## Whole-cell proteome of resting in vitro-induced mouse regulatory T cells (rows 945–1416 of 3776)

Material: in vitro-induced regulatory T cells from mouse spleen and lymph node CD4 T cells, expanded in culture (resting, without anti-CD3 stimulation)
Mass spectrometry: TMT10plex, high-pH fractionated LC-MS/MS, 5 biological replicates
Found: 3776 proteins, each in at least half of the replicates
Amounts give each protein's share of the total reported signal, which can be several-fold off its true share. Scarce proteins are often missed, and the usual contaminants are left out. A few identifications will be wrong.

gene_name	amount (%)
Crtc2	0.021
Prkcsh	0.021
Samd1	0.021
Cox4i1	0.021
Tap2	0.021
Ddx19a	0.021
Oat	0.021
Mif	0.021
Usp39	0.021
Gmds	0.021
Fkbp8	0.021
Pdlim1	0.021
Agap2	0.021
Ranbp3	0.021
Upp1	0.021
Fip1l1	0.021
Tbc1d1	0.021
Ndufa12	0.021
Uqcrq	0.021
Crmp1	0.021
Ablim1	0.021
Ddx18	0.021
Puf60	0.021
Uqcrc1	0.021
Mark2	0.021
Vcl	0.021
Emd	0.021
Gimap3	0.021
Sec22b	0.021
Sh3glb2	0.021
Ap1g2	0.021
Fyn/Yes1	0.021
Sf3b6	0.02
Kmt2a	0.02
Prdx6	0.02
Stoml2	0.02
Ubxn1	0.02
Tmod3	0.02
Septin2	0.02
Usp14	0.02
Lonp1	0.02
Eif1ax/Eif1a	0.02
Mogs	0.02
Ubr5	0.02
Nudt21	0.02
Rab5c	0.02
Ik	0.02
Gapvd1	0.02
Igtp	0.02
Actl6a	0.02
Spcs2	0.02
Sugt1	0.02
Bcap31	0.02
Sit1	0.02
Pnkp	0.02
Gtse1	0.02
Idh2	0.02
Dennd4b	0.02
Hirip3	0.02
Dync1li1	0.02
Tpx2	0.02
Cat	0.02
Sdhb	0.02
Stk26/Stk24	0.02
Dync1i2	0.02
Kdm2a	0.02
Copg2	0.02
Rpl39	0.02
Nfkb1	0.02
Psmb9	0.02
Ppid	0.02
Exosc10	0.02
Riox1	0.02
Pdha1	0.02
Chtop	0.02
Iars1	0.02
Ppp1r7	0.02
Dhx38	0.019
Zc3h4	0.019
Bdh1	0.019
Gtf3c1	0.019
Gtf2f2	0.019
Cd101	0.019
Por	0.019
Gpkow	0.019
Ilf3	0.019
Nub1	0.019
Gmfb	0.019
Psme1	0.019
Hist1h2af/H2ac15/H2ac25/…	0.019
Cdca7l	0.019
Pfdn2	0.019
Rpap3	0.019
Ifi47	0.019
Adss2	0.019
Slc25a4	0.019
Rbm6	0.019
Cdk9	0.019
Gspt1/Gspt2	0.019
Acap1	0.019
Anp32e	0.019
Mtap	0.019
Snx12	0.019
Ptpn7	0.019
Larp4b	0.019
Pds5a	0.019
Ube2n	0.019
Nob1	0.019
Phrf1	0.019
Atad2	0.019
Mtch2	0.019
Eif2a	0.019
Slc25a12	0.019
Foxk1	0.019
Septin6	0.019
Cd5	0.019
Prkaa1	0.019
Tars1	0.019
Mvp	0.019
Eif6	0.019
Spty2d1	0.019
Psmb2	0.019
Snx3	0.019
Ints1	0.019
Cd3e	0.018
Arpc3	0.018
Znf638	0.018
Dhx16	0.018
Padi2	0.018
Reps1	0.018
Cdca2	0.018
Ythdc2	0.018
Anxa11	0.018
Pura	0.018
Ppp2r2a	0.018
Gtpbp4	0.018
Ahsa1	0.018
Nbeal2	0.018
Ptprcap	0.018
Ppp4r2	0.018
Pfkl	0.018
Hmbs	0.018
Arrb1	0.018
Hadhb	0.018
Copg1	0.018
Hsdl2	0.018
Brd4	0.018
Rpl27	0.018
Vps36	0.018
Gm20431	0.018
Nars1	0.018
Ezh2	0.018
Sting1	0.018
Oga	0.018
Psat1	0.018
Clasp1	0.018
Usp7	0.018
Pym1	0.018
Lmna	0.018
Rrp9	0.018
Ide	0.018
Shmt1	0.018
Ptk2b	0.018
Apbb1ip	0.018
Eif5	0.018
Nvl	0.018
Pabpc4	0.018
Hist2h2aa1/H2ac20/H2ac21	0.018
Appl1	0.018
Acaa1a/Acaa1b	0.018
Sfxn1	0.018
Mtco2	0.018
Atad3a	0.018
Gbp2	0.018
Arfgap2	0.017
Hint1	0.017
Sub1	0.017
Nucb1	0.017
Gbp7	0.017
Rexo2	0.017
Niban1	0.017
Ssbp1	0.017
Kpna2	0.017
Dnajc7	0.017
Psmb7	0.017
Chmp1b1	0.017
Usp3	0.017
Zpr1	0.017
Zap70	0.017
Mtdh	0.017
Kdm3b	0.017
Ccdc124	0.017
Pgam5	0.017
Ftsj3	0.017
Rpl30	0.017
Cep250	0.017
Arhgap30	0.017
Rnps1	0.017
Gimap8	0.017
Eml3	0.017
Edc4	0.017
Runx3	0.017
Dnajb11	0.017
Gsn	0.017
Fhl3	0.017
Sema4d	0.017
Pwwp3a	0.017
Gps1	0.017
Psmc5	0.017
Zfp36l2	0.017
Ubash3b	0.017
Ap2b1	0.017
Acadl	0.017
Aldh16a1	0.017
Vps4b	0.017
Bclaf3	0.017
Vwa5a	0.017
Polr2m	0.017
Rpl37a	0.017
Atp5if1	0.017
Ppp2ca/Ppp2cb	0.017
Hsd17b4	0.017
Pnpo	0.017
Hectd3	0.017
Stim2	0.017
Hnrnpll	0.017
Tap1	0.017
Cbx1	0.017
Gramd4	0.017
Nt5c	0.017
Etfa	0.017
Raver1	0.016
Pcm1	0.016
Fkbp15	0.016
Ptpn1	0.016
Scaf1	0.016
Baz2a	0.016
Psmf1	0.016
Psme4	0.016
Sbf1	0.016
Frg1	0.016
Rab8a	0.016
Tra2a	0.016
Wdr33	0.016
Rps19bp1	0.016
Ppa1	0.016
Znf593	0.016
Ilf2	0.016
Ptms	0.016
Nckap1l	0.016
Nin	0.016
Psmb10	0.016
Npepps	0.016
Parp1	0.016
Irf2bpl	0.016
Kif4	0.016
Lpxn	0.016
Akr7a2	0.016
Yars1	0.016
Ubxn4	0.016
Pitpnm1	0.016
Rassf2	0.016
Klf13	0.016
Nrf1	0.016
Rps23	0.016
Fh	0.016
Mta1	0.016
Xaf1	0.016
Usf2	0.016
Psma5	0.016
Exoc4	0.016
Echs1	0.016
Ist1	0.016
Vamp2	0.016
Stk17b	0.016
Zc3hc1	0.016
Chd1	0.016
Rab1a	0.016
Clasp2	0.016
Clip1	0.016
Mat2b	0.016
Pcbp2/Pcbp3	0.016
Sf3a3	0.016
Pgls	0.016
Fnbp1	0.016
Zc3h14	0.016
Prpsap1	0.015
Eif4e	0.015
Rrp1b	0.015
Pepd	0.015
Senp3	0.015
Galnt7	0.015
Tmed10	0.015
Xrcc1	0.015
Sp140	0.015
Dhx29	0.015
Nusap1	0.015
Casp6	0.015
Suz12	0.015
Cwc22	0.015
Mocs3	0.015
Ahctf1	0.015
Psmb3	0.015
Tbl3	0.015
Chtf18	0.015
Aldh2	0.015
Hspa1l	0.015
Usp10	0.015
Ripk1	0.015
Rfc1	0.015
Cul4b	0.015
Cstf2	0.015
Pip4k2b	0.015
Psmd7	0.015
Osgep	0.015
Kpna1	0.015
Magoh/Magohb	0.015
Sumo2	0.015
Eif2b4	0.015
Noc2l	0.015
Rtf1	0.015
Igf2r	0.015
Exoc8	0.015
Ppp1r9b	0.015
Jpt1	0.015
Snrpd3	0.015
Ankhd1	0.015
Smu1	0.015
Ccdc137	0.015
Crk	0.015
Abcb7	0.015
Mcmbp	0.015
Rcc1	0.015
Eif3k	0.015
Eif3e	0.015
Sec16a	0.015
Rbck1	0.015
Psmb6	0.015
Luc7l	0.015
Cops6	0.015
Prpf3	0.015
Gsk3a	0.015
Idh3g	0.015
Cdc23	0.015
Lnpep	0.015
Galk1	0.015
Bysl	0.014
Eci1	0.014
Iah1	0.014
Frmd8	0.014
Tars2	0.014
Dlg1	0.014
Tmed9	0.014
Sp1	0.014
Hdac1	0.014
Ints6	0.014
Crnkl1	0.014
Kif23	0.014
Pafah1b1	0.014
Ube2l3	0.014
Rab18	0.014
Rbm26	0.014
Cox5a	0.014
Fxr1	0.014
Cit	0.014
Dlst	0.014
Dgkz	0.014
Luc7l3	0.014
Phf23	0.014
Spr	0.014
Denr	0.014
Nras	0.014
Ep400	0.014
Ddi2	0.014
Q6PIU9	0.014
Rela	0.014
Pdcd11	0.014
Setx	0.014
Cstf3	0.014
Smndc1	0.014
Eif3i	0.014
Aqr	0.014
Tmem30a	0.014
Sec24c	0.014
Galnt2	0.014
Ercc6l	0.014
Elob	0.014
Aacs	0.014
Ankrd11	0.014
Metap1	0.014
Chmp2a	0.014
Rpl38	0.014
Znf706	0.014
Akr1d1	0.014
Nosip	0.014
Eea1	0.014
Birc6	0.014
Xpnpep1	0.014
Oxsr1	0.014
Vsir	0.014
Ckap5	0.014
Prr12	0.014
Nop53	0.014
Plaa	0.014
Htatsf1	0.014
Dbi	0.014
Brd3	0.014
Agk	0.014
Mrpl37	0.014
Nedd8	0.013
Sbds	0.013
Lipe	0.013
Wdr5	0.013
Itgae	0.013
Aip	0.013
Cfdp1	0.013
Nat10	0.013
Rab10	0.013
Dnttip2	0.013
Snip1	0.013
Ube2m	0.013
Rel	0.013
Gtf2i	0.013
Itpkb	0.013
Hnrnph3	0.013
Gabpa	0.013
Smarcal1	0.013
Uggt1	0.013
Ptpn9	0.013
Wnk1	0.013
Tnik	0.013
Pwp1	0.013
Ube2j1	0.013
Bin1	0.013
Sap18	0.013
Psmd11	0.013
Anxa1	0.013
Larp4	0.013
Cnpy2	0.013
Ctdp1	0.013
Gimap9	0.013
Chordc1	0.013
Dlgap5	0.013
Akna	0.013
Mtfr1l	0.013
Pcyt2	0.013
Ppil4	0.013
Ap3d1	0.013
Snx6	0.013
Prpsap2	0.013
Prkrip1	0.013
Grk6	0.013
Gpx1	0.013
Ccdc47	0.013
Cars1	0.013
Ikbkg	0.013
Sirt1	0.013
Ybx3	0.013
Dnpep	0.013
Spin1	0.013
A0A1D5RLD1	0.013
Rlim	0.013
Cnot2	0.013
Klc3	0.013
Plpbp	0.013
Cytip	0.013
Baz1a	0.013
Pelp1	0.013
Ppme1	0.013
Pafah1b3	0.013
Golm1	0.013
Tex10	0.013